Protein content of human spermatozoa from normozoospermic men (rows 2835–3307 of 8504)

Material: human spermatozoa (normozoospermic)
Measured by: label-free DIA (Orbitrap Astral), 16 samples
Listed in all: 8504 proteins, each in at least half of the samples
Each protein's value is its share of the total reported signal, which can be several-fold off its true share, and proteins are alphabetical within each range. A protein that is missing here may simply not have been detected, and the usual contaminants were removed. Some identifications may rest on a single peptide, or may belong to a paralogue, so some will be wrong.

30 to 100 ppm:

| symbol | protein name |
| --- | --- |
| AAK1 | AP2-associated protein kinase 1 |
| ABCB11 | Bile salt export pump |
| ABCF2 | ATP-binding cassette sub-family F member 2 |
| ABHD17B | Alpha/beta hydrolase domain-containing protein 17B |
| ACOT8 | Acyl-coenzyme A thioesterase 8 |
| ACOX1 | Peroxisomal acyl-coenzyme A oxidase 1 |
| ADAM9 | Disintegrin and metalloproteinase domain-containing protein 9 |
| ADAMTS5 | A disintegrin and metalloproteinase with thrombospondin motifs 5 |
| ADGRG1 | Adhesion G-protein coupled receptor G1 |
| ADPGK | ADP-dependent glucokinase |
| AK6 | Adenylate kinase isoenzyme 6 |
| AKT3 | RAC-gamma serine/threonine-protein kinase |
| ALDH16A1 | Aldehyde dehydrogenase family 16 member A1 |
| ALDH2 | Aldehyde dehydrogenase, mitochondrial |
| ALG10 | Dol-P-Glc:Glc(2)Man(9)GlcNAc(2)-PP-Dol alpha-1,2-glucosyltransferase |
| ALG12 | Dol-P-Man:Man(7)GlcNAc(2)-PP-Dol alpha-1,6-mannosyltransferase |
| ALG13 | UDP-N-acetylglucosamine transferase subunit ALG13 |
| ALG6 | Dolichyl pyrophosphate Man9GlcNAc2 alpha-1,3-glucosyltransferase |
| ALKBH7 | Alpha-ketoglutarate-dependent dioxygenase alkB homolog 7, mitochondrial |
| ALS2 | Alsin |
| AMDHD2 | N-acetylglucosamine-6-phosphate deacetylase |
| ANKRD17 | Ankyrin repeat domain-containing protein 17 |
| ANO1 | Anoctamin-1 |
| ANO7 | Anoctamin-7 |
| ANOS1 | Anosmin-1 |
| AP4E1 | AP-4 complex subunit epsilon-1 |
| APBA1 | Amyloid-beta A4 precursor protein-binding family A member 1 |
| APOBEC3G | DNA dC->dU-editing enzyme APOBEC-3G |
| APP | Amyloid-beta precursor protein |
| ARHGEF12 | Rho guanine nucleotide exchange factor 12 |
| ARHGEF6 | Rho guanine nucleotide exchange factor 6 |
| ARPC1A | Actin-related protein 2/3 complex subunit 1A |
| ARPC5L | Actin-related protein 2/3 complex subunit 5-like protein |
| ASCC1 | Activating signal cointegrator 1 complex subunit 1 |
| ASCC2 | Activating signal cointegrator 1 complex subunit 2 |
| ASMTL | Probable bifunctional dTTP/UTP pyrophosphatase/methyltransferase protein |
| ASPH | Aspartyl/asparaginyl beta-hydroxylase |
| ATP5MC2 | ATP synthase F(0) complex subunit C2, mitochondrial |
| ATP6V1F | V-type proton ATPase subunit F |
| ATP7B | Copper-transporting ATPase 2 |
| ATRAID | All-trans retinoic acid-induced differentiation factor |
| AXDND1 | Axonemal dynein light chain domain-containing protein 1 |
| B4GALT5 | Beta-1,4-galactosyltransferase 5 |
| BACH1 | Transcription regulator protein BACH1 |
| BAX | Apoptosis regulator BAX |
| BCL2L1 | Bcl-2-like protein 1 |
| BDH2 | Dehydrogenase/reductase SDR family member 6 |
| BPHL | Serine hydrolase BPHL |
| BRI3 | Membrane protein BRI3 |
| BSPH1 | Binder of sperm protein homolog 1 |
| BZW2 | eIF5-mimic protein 1 |
| C10orf120 | Uncharacterized protein C10orf120 |
| C12orf71 | Uncharacterized protein C12orf71 |
| C16orf96 | Uncharacterized protein C16orf96 |
| C1GALT1C1 | C1GALT1-specific chaperone 1 |
| C6orf120 | UPF0669 protein C6orf120 |
| C9orf72 | Guanine nucleotide exchange factor C9orf72 |
| CABCOCO1 | Ciliary-associated calcium-binding coiled-coil protein 1 |
| CAMLG | Guided entry of tail-anchored proteins factor CAMLG |
| CAPN5 | Calpain-5 |
| CATSPER2 | Cation channel sperm-associated protein 2 |
| CATSPER3 | Cation channel sperm-associated protein 3 |
| CBLN1 | Cerebellin-1 |
| CBY3 | Sperm annulus positionning complex subunit Chibby3 |
| CCDC126 | Coiled-coil domain-containing protein 126 |
| CCDC150 | Coiled-coil domain-containing protein 150 |
| CCDC154 | Coiled-coil domain-containing protein 154 |
| CCDC158 | Coiled-coil domain-containing protein 158 |
| CCDC196 | Coiled-coil domain-containing protein 196 |
| CCNY | Cyclin-Y |
| CCZ1B/CCZ1 | Vacuolar fusion protein CCZ1 homolog B |
| CD2AP | CD2-associated protein |
| CDK16 | Cyclin-dependent kinase 16 |
| CERS2 | Ceramide synthase 2 |
| CERT1 | Ceramide transfer protein |
| CFAP300 | Cilia- and flagella-associated protein 300 |
| CFAP73 | Cilia- and flagella-associated protein 73 |
| CFAP95 | Cilia- and flagella-associated protein 95 |
| CHAC2 | Glutathione-specific gamma-glutamylcyclotransferase 2 |
| CHADL | Chondroadherin-like protein |
| CHKA | Choline kinase alpha |
| CHUK | Inhibitor of nuclear factor kappa-B kinase subunit alpha |
| CIAO3 | Cytosolic iron-sulfur assembly component 3 |
| CKAP5 | Cytoskeleton-associated protein 5 |
| CLPP | ATP-dependent Clp protease proteolytic subunit, mitochondrial |
| CLPSL1 | Colipase-like protein 1 |
| CLPTM1L | Lipid scramblase CLPTM1L |
| CLUAP1 | Clusterin-associated protein 1 |
| CNBD2 | Cyclic nucleotide-binding domain-containing protein 2 |
| CNOT1 | CCR4-NOT transcription complex subunit 1 |
| CNOT10 | CCR4-NOT transcription complex subunit 10 |
| CNOT3 | CCR4-NOT transcription complex subunit 3 |
| COA3 | Cytochrome c oxidase assembly factor 3 homolog, mitochondrial |
| COG2 | Conserved oligomeric Golgi complex subunit 2 |
| COL4A1 | Collagen alpha-1(IV) chain |
| CPLANE1 | Ciliogenesis and planar polarity effector 1 |
| CPQ | Carboxypeptidase Q |
| CRABP2 | Cellular retinoic acid-binding protein 2 |
| CRBN | Protein cereblon |
| CRYZL1 | Quinone oxidoreductase-like protein 1 |
| CTAGE15 | cTAGE family member 15 |
| CTSZ | Cathepsin Z |
| CUL4B | Cullin-4B |
| CUTA | Protein CutA |
| CUX1 | Homeobox protein cut-like 1 |
| CXorf66 | Uncharacterized protein CXorf66 |
| CYB561 | Transmembrane ascorbate-dependent reductase CYB561 |
| CYRIA | CYFIP-related Rac1 interactor A |
| DBI | Acyl-CoA-binding protein |
| DBT | Lipoamide acyltransferase component of branched-chain alpha-keto acid dehydrogenase complex, mitochondrial |
| DCTN6 | Dynactin subunit 6 |
| DDX3Y | ATP-dependent RNA helicase DDX3Y |
| DEFB121 | Beta-defensin 121 |
| DERA | Deoxyribose-phosphate aldolase |
| DERL2 | Derlin-2 |
| DFFA | DNA fragmentation factor subunit alpha |
| DHX29 | ATP-dependent RNA helicase DHX29 |
| DHX30 | ATP-dependent RNA helicase DHX30 |
| DHX32 | Putative pre-mRNA-splicing factor ATP-dependent RNA helicase DHX32 |
| DIP2A | Disco-interacting protein 2 homolog A |
| DIS3L | DIS3-like exonuclease 1 |
| DNAJC10 | DnaJ homolog subfamily C member 10 |
| DNAJC13 | DnaJ homolog subfamily C member 13 |
| DNPH1 | 5-hydroxymethyl-dUMP N-hydrolase |
| DOHH | Deoxyhypusine hydroxylase |
| DPY30 | Protein dpy-30 homolog |
| DSPP | Dentin sialophosphoprotein |
| DUSP12 | Dual specificity protein phosphatase 12 |
| DYNC2LI1 | Cytoplasmic dynein 2 light intermediate chain 1 |
| DYNLT3 | Dynein light chain Tctex-type 3 |
| EEF1A2 | Elongation factor 1-alpha 2 |
| EFCAB2 | Dynein regulatory complex protein 8 |
| EFTUD2 | 116 kDa U5 small nuclear ribonucleoprotein component |
| EHD4 | EH domain-containing protein 4 |
| EI24 | Etoposide-induced protein 2.4 homolog |
| EIF1AX | Eukaryotic translation initiation factor 1A, X-chromosomal |
| EIF3J | Eukaryotic translation initiation factor 3 subunit J |
| EIF4A3 | Eukaryotic initiation factor 4A-III |
| EMC6 | ER membrane protein complex subunit 6 |
| EMD | Emerin |
| EML5 | Echinoderm microtubule-associated protein-like 5 |
| ENO4 | Enolase 4 |
| EXOC1 | Exocyst complex component 1 |
| FAM3C | Protein FAM3C |
| FAM3D | Protein FAM3D |
| FAM81B | Protein FAM81B |
| FAM83H | Protein FAM83H |
| FAM98C | Protein FAM98C |
| FBXO36 | F-box only protein 36 |
| FBXO4 | F-box only protein 4 |
| FBXO45 | F-box/SPRY domain-containing protein 1 |
| FBXW10 | F-box/WD repeat-containing protein 10 |
| FBXW2 | F-box/WD repeat-containing protein 2 |
| FCSK | L-fucose kinase |
| FDPS | Farnesyl pyrophosphate synthase |
| FECH | Ferrochelatase, mitochondrial |
| FIBP | Acidic fibroblast growth factor intracellular-binding protein |
| FNTB | Protein farnesyltransferase subunit beta |
| FSCN1 | Fascin |
| FUT3 | 3-galactosyl-N-acetylglucosaminide 4-alpha-L-fucosyltransferase FUT3 |
| FXN | Frataxin, mitochondrial |
| GATD1 | Glutamine amidotransferase-like class 1 domain-containing protein 1 |
| GBA1 | Lysosomal acid glucosylceramidase |
| GBE1 | 1,4-alpha-glucan-branching enzyme |
| GBF1 | Golgi-specific brefeldin A-resistance guanine nucleotide exchange factor 1 |
| GDAP1 | Ganglioside-induced differentiation-associated protein 1 |
| GDPGP1 | GDP-D-glucose phosphorylase 1 |
| GGCT | Gamma-glutamylcyclotransferase |
| GINM1 | Glycoprotein integral membrane protein 1 |
| GLRX | Glutaredoxin-1 |
| GLTP | Glycolipid transfer protein |
| GMPS | GMP synthase [glutamine-hydrolyzing] |
| GNAI3 | Guanine nucleotide-binding protein G(i) subunit alpha-3 |
| GNAO1 | Guanine nucleotide-binding protein G(o) subunit alpha |
| GOPC | Golgi-associated PDZ and coiled-coil motif-containing protein |
| GP2 | Pancreatic secretory granule membrane major glycoprotein GP2 |
| GRAMD4 | GRAM domain-containing protein 4 |
| GRK2 | Beta-adrenergic receptor kinase 1 |
| GRK6 | G protein-coupled receptor kinase 6 |
| GSG1 | Germ cell-specific gene 1 protein |
| GSTA4 | Glutathione S-transferase A4 |
| GSTK1 | Glutathione S-transferase kappa 1 |
| GTPBP1 | GTP-binding protein 1 |
| GUSB | Beta-glucuronidase |
| H1-5 | Histone H1.5 |
| H2AC21 | Histone H2A type 2-B |
| HECTD3 | E3 ubiquitin-protein ligase HECTD3 |
| HGS | Hepatocyte growth factor-regulated tyrosine kinase substrate |
| HID1 | Protein HID1 |
| HIKESHI | Protein Hikeshi |
| HMGB2 | High mobility group protein B2 |
| HMGCL | Hydroxymethylglutaryl-CoA lyase, mitochondrial |
| HNRNPD | Heterogeneous nuclear ribonucleoprotein D0 |
| HNRNPUL2 | Heterogeneous nuclear ribonucleoprotein U-like protein 2 |
| HSF2BP | Heat shock factor 2-binding protein |
| HTD2 | Hydroxyacyl-thioester dehydratase type 2, mitochondrial |
| HYAL3 | Hyaluronidase-3 |
| IFT172 | Intraflagellar transport protein 172 homolog |
| IFT46 | Intraflagellar transport protein 46 homolog |
| IFT81 | Intraflagellar transport protein 81 homolog |
| IGBP1C | Immunoglobulin-binding protein 1 family member C |
| INPP4B | Inositol polyphosphate 4-phosphatase type II |
| INPPL1 | Phosphatidylinositol 3,4,5-trisphosphate 5-phosphatase 2 |
| IPO11 | Importin-11 |
| IPO8 | Importin-8 |
| IQCF3 | IQ domain-containing protein F3 |
| IRF3 | Interferon regulatory factor 3 |
| ISCU | Iron-sulfur cluster assembly enzyme ISCU |
| ITGB2 | Integrin beta-2 |
| JAK1 | Tyrosine-protein kinase JAK1 |
| JTB | Protein JTB |
| JUP | Junction plakoglobin |
| KCTD14 | BTB/POZ domain-containing protein KCTD14 |
| KDELR2 | ER lumen protein-retaining receptor 2 |
| KGD4 | Alpha-ketoglutarate dehydrogenase component 4 |
| KIAA0319L | Dyslexia-associated protein KIAA0319-like protein |
| KIF2C | Kinesin-like protein KIF2C |
| KIF9 | Kinesin-like protein KIF9 |
| KLC2 | Kinesin light chain 2 |
| KTN1 | Kinectin |
| LIFR | Leukemia inhibitory factor receptor |
| LMF2 | Lipase maturation factor 2 |
| LRRC45 | Leucine-rich repeat-containing protein 45 |
| LRRC8E | Volume-regulated anion channel subunit LRRC8E |
| LSM2 | U6 snRNA-associated Sm-like protein LSm2 |
| LSM7 | U6 snRNA-associated Sm-like protein LSm7 |
| LXN | Latexin |
| MACROH2A1 | Core histone macro-H2A.1 |
| MAEA | E3 ubiquitin-protein transferase MAEA |
| MAGED1 | Melanoma-associated antigen D1 |
| MALT1 | Mucosa-associated lymphoid tissue lymphoma translocation protein 1 |
| MANBA | Beta-mannosidase |
| MAPK10 | Mitogen-activated protein kinase 10 |
| MAPK14 | Mitogen-activated protein kinase 14 |
| MAPRE1 | Microtubule-associated protein RP/EB family member 1 |
| MCFD2 | Multiple coagulation factor deficiency protein 2 |
| MCM4 | DNA replication licensing factor MCM4 |
| MCUR1 | Mitochondrial calcium uniporter regulator 1 |
| ME1 | NADP-dependent malic enzyme |
| MFAP4 | Microfibril-associated glycoprotein 4 |
| MGAT5 | Alpha-1,6-mannosylglycoprotein 6-beta-N-acetylglucosaminyltransferase A |
| MIA2 | Melanoma inhibitory activity protein 2 |
| MIEN1 | Migration and invasion enhancer 1 |
| MINPP1 | Multiple inositol polyphosphate phosphatase 1 |
| MLST8 | Target of rapamycin complex subunit LST8 |
| MMP24OS | Protein MMP24OS |
| MMP7 | Matrilysin |
| MOCS3 | Adenylyltransferase and sulfurtransferase MOCS3 |
| MROH8 | Protein MROH8 |
| MRPL46 | Large ribosomal subunit protein mL46 |
| MST1 | Hepatocyte growth factor-like protein |
| MTCH1 | Mitochondrial carrier homolog 1 |
| MTMR9 | Myotubularin-related protein 9 |
| MTPN | Myotrophin |
| MUC5AC | Mucin-5AC |
| MYCBP2 | E3 ubiquitin-protein ligase MYCBP2 |
| NACA | Nascent polypeptide-associated complex subunit alpha, muscle-specific form |
| NAPEPLD | N-acyl-phosphatidylethanolamine-hydrolyzing phospholipase D |
| NASP | Nuclear autoantigenic sperm protein |
| NBEA | Neurobeachin |
| NCDN | Neurochondrin |
| NDUFAF2 | NADH dehydrogenase [ubiquinone] 1 alpha subcomplex assembly factor 2 |
| NDUFAF5 | Arginine-hydroxylase NDUFAF5, mitochondrial |
| NEU3 | Sialidase-3 |
| NEXMIF | Neurite extension and migration factor |
| NF1 | Neurofibromin |
| NIBAN2 | Protein Niban 2 |
| NME3 | Nucleoside diphosphate kinase 3 |
| NMT1 | Glycylpeptide N-tetradecanoyltransferase 1 |
| NONO | Non-POU domain-containing octamer-binding protein |
| NPEPL1 | Probable aminopeptidase NPEPL1 |
| NPTX1 | Neuronal pentraxin-1 |
| NR3C1 | Glucocorticoid receptor |
| NRBP2 | Nuclear receptor-binding protein 2 |
| NUDCD2 | NudC domain-containing protein 2 |
| NUDT12 | NAD-capped RNA hydrolase NUDT12 |
| NUDT5 | ADP-sugar pyrophosphatase |
| NUP107 | Nuclear pore complex protein Nup107 |
| OSBP2 | Oxysterol-binding protein 2 |
| OSBPL9 | Oxysterol-binding protein-related protein 9 |
| OSTC | Oligosaccharyltransferase complex subunit OSTC |
| OTUD6A | OTU domain-containing protein 6A |
| PAAF1 | Proteasomal ATPase-associated factor 1 |
| PACS2 | Phosphofurin acidic cluster sorting protein 2 |
| PAM16 | Mitochondrial import inner membrane translocase subunit TIM16 |
| PANK4 | 4'-phosphopantetheine phosphatase |
| PAQR7 | Membrane progestin receptor alpha |
| PARP10 | Protein mono-ADP-ribosyltransferase PARP10 |
| PBXIP1 | Pre-B-cell leukemia transcription factor-interacting protein 1 |
| PCCB | Propionyl-CoA carboxylase beta chain, mitochondrial |
| PDE11A | Dual 3',5'-cyclic-AMP and -GMP phosphodiesterase 11A |
| PDE12 | 2',5'-phosphodiesterase 12 |
| PEPD | Xaa-Pro dipeptidase |
| PFDN2 | Prefoldin subunit 2 |
| PFN2 | Profilin-2 |
| PHTF1 | Protein PHTF1 |
| PIAS2 | E3 SUMO-protein ligase PIAS2 |
| PICK1 | PRKCA-binding protein |
| PIGS | GPI-anchor transamidase component PIGS |
| PIGT | GPI-anchor transamidase component PIGT |
| PIGU | GPI-anchor transamidase component PIGU |
| PIP4K2B | Phosphatidylinositol 5-phosphate 4-kinase type-2 beta |
| PITPNB | Phosphatidylinositol transfer protein beta isoform |
| PLCD4 | 1-phosphatidylinositol 4,5-bisphosphate phosphodiesterase delta-4 |
| PLEC | Plectin |
| PLP2 | Proteolipid protein 2 |
| PLPBP | Pyridoxal phosphate homeostasis protein |
| PLS3 | Plastin-3 |
| POC1A | POC1 centriolar protein homolog A |
| PON3 | Serum paraoxonase/lactonase 3 |
| PORCN | Protein-serine O-palmitoleoyltransferase porcupine |
| POTEF | POTE ankyrin domain family member F |
| PPAT | Amidophosphoribosyltransferase |
| PPIC | Peptidyl-prolyl cis-trans isomerase C |
| PPIL1 | Peptidyl-prolyl cis-trans isomerase-like 1 |
| PPM1G | Protein phosphatase 1G |
| PPM1H | Protein phosphatase 1H |
| PPP3R2 | Calcineurin subunit B type 2 |
| PRKAA1 | 5'-AMP-activated protein kinase catalytic subunit alpha-1 |
| PRKDC | DNA-dependent protein kinase catalytic subunit |
| PRPH | Peripherin |
| PSMD9 | 26S proteasome non-ATPase regulatory subunit 9 |
| PTGDS | Prostaglandin-H2 D-isomerase |
| PTPN23 | Tyrosine-protein phosphatase non-receptor type 23 |
| PTRH2 | Peptidyl-tRNA hydrolase 2, mitochondrial |
| RAB25 | Ras-related protein Rab-25 |
| RAB32 | Ras-related protein Rab-32 |
| RAB3GAP1 | Rab3 GTPase-activating protein catalytic subunit |
| RABGAP1 | Rab GTPase-activating protein 1 |
| RABGGTB | Geranylgeranyl transferase type-2 subunit beta |
| RABIF | Guanine nucleotide exchange factor MSS4 |
| RAC2 | Ras-related C3 botulinum toxin substrate 2 |
| RAD50 | DNA repair protein RAD50 |
| RALBP1 | RalA-binding protein 1 |
| RALGPS2 | Ras-specific guanine nucleotide-releasing factor RalGPS2 |
| RASAL1 | RasGAP-activating-like protein 1 |
| RBBP4 | Histone-binding protein RBBP4 |
| RBM26 | RNA-binding protein 26 |
| REXO5 | RNA exonuclease 5 |
| RGPD3 | RanBP2-like and GRIP domain-containing protein 3 |
| RHEB | GTP-binding protein Rheb |
| RHOG | Rho-related GTP-binding protein RhoG |
| RIPK1 | Receptor-interacting serine/threonine-protein kinase 1 |
| RMDN1 | Regulator of microtubule dynamics protein 1 |
| RNASE4 | Ribonuclease 4 |
| RNF121 | E3 ubiquitin ligase RNF121 |
| RNF123 | E3 ubiquitin-protein ligase RNF123 |
| RNF138 | E3 ubiquitin-protein ligase RNF138 |
| RNF14 | E3 ubiquitin-protein ligase RNF14 |
| RNF213 | E3 ubiquitin-protein ligase RNF213 |
| RNF7 | RING-box protein 2 |
| RO60 | RNA-binding protein RO60 |
| RP2 | Protein XRP2 |
| RPL34 | Large ribosomal subunit protein eL34 |
| RRAGB | Ras-related GTP-binding protein B |
| RRM2B | Ribonucleoside-diphosphate reductase subunit M2 B |
| RTRAF | RNA transcription, translation and transport factor protein |
| SARS2 | Serine--tRNA ligase, mitochondrial |
| SAXO3 | Stabilizer of axonemal microtubules 3 |
| SCAMP3 | Secretory carrier-associated membrane protein 3 |
| SCYL1 | N-terminal kinase-like protein |
| SDC1 | Syndecan-1 |
| SEC13 | Protein SEC13 homolog |
| SEC22A | Vesicle-trafficking protein SEC22a |
| SEL1L2 | Protein sel-1 homolog 2 |
| SEMA3D | Semaphorin-3D |
| SEMA3F | Semaphorin-3F |
| SENP8 | Sentrin-specific protease 8 |
| SEPHS1 | Selenide, water dikinase 1 |
| SEPTIN8 | Septin-8 |
| SF3B3 | Splicing factor 3B subunit 3 |
| SFPQ | Splicing factor, proline- and glutamine-rich |
| SFXN1 | Sideroflexin-1 |
| SHCBP1L | Testicular spindle-associated protein SHCBP1L |
| SLC11A2 | Natural resistance-associated macrophage protein 2 |
| SLC12A6 | Solute carrier family 12 member 6 |
| SLC25A44 | Solute carrier family 25 member 44 |
| SLC25A51 | Mitochondrial nicotinamide adenine dinucleotide transporter SLC25A51 |
| SLC2A7 | Solute carrier family 2, facilitated glucose transporter member 7 |
| SLC30A7 | Zinc transporter 7 |
| SLC3A2 | Amino acid transporter heavy chain SLC3A2 |
| SLC5A6 | Sodium-dependent multivitamin transporter |
| SLC66A2 | Solute carrier family 66 member 2 |
| SLIT2 | Slit homolog 2 protein |
| SLPI | Antileukoproteinase |
| SNAP29 | Synaptosomal-associated protein 29 |
| SOD3 | Extracellular superoxide dismutase [Cu-Zn] |
| SPADH | CUB domain-containing protein |
| SPART | Spartin |
| SPATA31J1 | Putative protein SPATA31J1 |
| SPINT2 | Kunitz-type protease inhibitor 2 |
| SPMIP2 | Protein SPMIP2 |
| SQSTM1 | Sequestosome-1 |
| SRP54 | Signal recognition particle subunit SRP54 |
| SRPK2 | SRSF protein kinase 2 |
| SRSF1 | Serine/arginine-rich splicing factor 1 |
| SSMEM1 | Serine-rich single-pass membrane protein 1 |
| STAM2 | Signal transducing adapter molecule 2 |
| STK31 | Serine/threonine-protein kinase 31 |
| STK4 | Serine/threonine-protein kinase 4 |
| STX7 | Syntaxin-7 |
| STX8 | Syntaxin-8 |
| SULT1A1 | Sulfotransferase 1A1 |
| SUMF2 | Inactive C-alpha-formylglycine-generating enzyme 2 |
| SYTL1 | Synaptotagmin-like protein 1 |
| TAOK3 | Serine/threonine-protein kinase TAO3 |
| TAPBP | Tapasin |
| TARDBP | TAR DNA-binding protein 43 |
| TBC1D12 | TBC1 domain family member 12 |
| TBC1D4 | TBC1 domain family member 4 |
| TBC1D7 | TBC1 domain family member 7 |
| TCF25 | Ribosome quality control complex subunit TCF25 |
| TELO2 | Telomere length regulation protein TEL2 homolog |
| TEX261 | Protein TEX261 |
| TFE3 | Transcription factor E3 |
| THG1L | Probable tRNA(His) guanylyltransferase |
| TIMM22 | Mitochondrial import inner membrane translocase subunit Tim22 |
| TMEM147 | BOS complex subunit TMEM147 |
| TMEM177 | Transmembrane protein 177 |
| TMEM179B | Transmembrane protein 179B |
| TMEM245 | Transmembrane protein 245 |
| TMEM256 | Transmembrane protein 256 |
| TMEM87A | Transmembrane protein 87A |
| TMOD3 | Tropomodulin-3 |
| TMPRSS2 | Transmembrane protease serine 2 |
| TMX3 | Protein disulfide-isomerase TMX3 |
| TOMM6 | Mitochondrial import receptor subunit TOM6 homolog |
| TOP2A | DNA topoisomerase 2-alpha |
| TRAF2 | TNF receptor-associated factor 2 |
| TRAM1 | Translocating chain-associated membrane protein 1 |
| TRAPPC8 | Trafficking protein particle complex subunit 8 |
| TRIM21 | E3 ubiquitin-protein ligase TRIM21 |
| TRIM25 | E3 ubiquitin/ISG15 ligase TRIM25 |
| TRIM56 | E3 ubiquitin-protein ligase TRIM56 |
| TRIP12 | E3 ubiquitin-protein ligase TRIP12 |
| TRPC4/TRPC5 | Short transient receptor potential channel 4 |
| TSC2 | Tuberin |
| TSPY9/TSPY2/TSPY3/… | Testis-specific Y-encoded protein 9 |
| TST | Thiosulfate sulfurtransferase |
| TTC1 | Tetratricopeptide repeat protein 1 |
| TTC9C | Tetratricopeptide repeat protein 9C |
| TUSC3 | Dolichyl-diphosphooligosaccharide--protein glycosyltransferase subunit TUSC3 |
| TXNRD3 | Thioredoxin reductase 3 |
| UBA7 | Ubiquitin-like modifier-activating enzyme 7 |
| UBE2O | (E3-independent) E2 ubiquitin-conjugating enzyme |
| UBL3 | Ubiquitin-like protein 3 |
| UFC1 | Ubiquitin-fold modifier-conjugating enzyme 1 |
| UFD1 | Ubiquitin recognition factor in ER-associated degradation protein 1 |
| UGGT2 | UDP-glucose:glycoprotein glucosyltransferase 2 |
| UNC13B | Protein unc-13 homolog B |
| USP11 | Ubiquitin carboxyl-terminal hydrolase 11 |
| USP34 | Ubiquitin carboxyl-terminal hydrolase 34 |
| VKORC1 | Vitamin K epoxide reductase complex subunit 1 |
| VPS26B | Vacuolar protein sorting-associated protein 26B |
| VPS37A | Vacuolar protein sorting-associated protein 37A |
| VPS39 | Vam6/Vps39-like protein |
| VPS41 | Vacuolar protein sorting-associated protein 41 homolog |
| VPS50 | Syndetin |
| VPS52 | Vacuolar protein sorting-associated protein 52 homolog |
| VTI1A | Vesicle transport through interaction with t-SNAREs homolog 1A |
| WARS2 | Tryptophan--tRNA ligase, mitochondrial |
| WASL | Actin nucleation-promoting factor WASL |
| WDR37 | WD repeat-containing protein 37 |
| WNK2 | Serine/threonine-protein kinase WNK2 |
| XRCC6 | X-ray repair cross-complementing protein 6 |
| YBEY | Endoribonuclease YbeY |
| YBX2 | Y-box-binding protein 2 |
| YIPF4 | Protein YIPF4 |
| YIPF6 | Protein YIPF6 |
| ZAP70 | Tyrosine-protein kinase ZAP-70 |
| ZDHHC24 | Probable palmitoyltransferase ZDHHC24 |
| ZFPL1 | Zinc finger protein-like 1 |
| ZNHIT2 | Zinc finger HIT domain-containing protein 2 |